zc3h15 (Zinc finger CCCH domain-containing protein 15), Danio rerio

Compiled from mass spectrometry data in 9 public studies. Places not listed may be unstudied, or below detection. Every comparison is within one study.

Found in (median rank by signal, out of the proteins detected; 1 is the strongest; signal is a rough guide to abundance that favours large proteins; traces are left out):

retina	no. 380 of 1300 (1 study)
embryo	no. 870 of 5700 (2 studies, 700 to 1100)
brain	no. 420 of 710 (1 study)
endothelial cells	no. 1000 of 2000 (1 study)
larva	no. 1900 of 6000 (1 study)
PAC2 cells	no. 2300 of 6400 (1 study)
larval trunk	no. 2300 of 5700 (1 study)
ventricle	no. 2700 of 5000 (1 study)
atrium	no. 2800 of 5300 (1 study)

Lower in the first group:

day 28 (late stationary phase) vs day 4 (early exponential phase) — zebrafish PAC2 embryonic cell line cultured cells — 1.6-fold (n=3)
day 18 (early stationary phase) vs day 7 (mid-exponential phase) — zebrafish PAC2 embryonic cell line cultured cells — 1.6-fold (n=3)